# htk, Hat-trick, isoform D in Drosophila melanogaster

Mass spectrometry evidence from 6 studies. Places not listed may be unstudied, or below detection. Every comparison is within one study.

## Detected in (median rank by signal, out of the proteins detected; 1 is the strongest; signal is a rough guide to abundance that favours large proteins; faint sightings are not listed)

• larva	#760 of 5000 (1 study)
• prepupa	#900 of 6900 (1 study)
• S2R+ cells	#2400 of 4200 (1 study)
• head	#3600 of 5800 (2 studies, 3000 to 4100)

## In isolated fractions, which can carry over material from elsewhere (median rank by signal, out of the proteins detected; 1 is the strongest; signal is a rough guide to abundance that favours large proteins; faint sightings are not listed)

• Kc167 cells, nucleus	#590 of 3600 (1 study)

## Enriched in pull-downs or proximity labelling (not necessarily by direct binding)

• hangover-GFP anti-GFP IP vs untagged control anti-GFP IP — nuclear extracts of Drosophila S2 cells — 9.4-fold (n=3)